**Gallus gallus COX2, Cytochrome c oxidase subunit 2**

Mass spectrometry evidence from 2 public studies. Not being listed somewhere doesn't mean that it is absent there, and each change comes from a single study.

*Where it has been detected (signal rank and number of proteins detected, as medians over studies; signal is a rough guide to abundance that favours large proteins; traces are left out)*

  chondrogenic micromass culture — #130 of 5900 (1 study)
  breast muscle — #210 of 1300 (1 study)

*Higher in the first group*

  chondrogenic micromass cultures from chicken embryonic limb bud chondroprogenitor cells | day 6 vs day 1 of chondrogenic culture | 1.5× (n=3)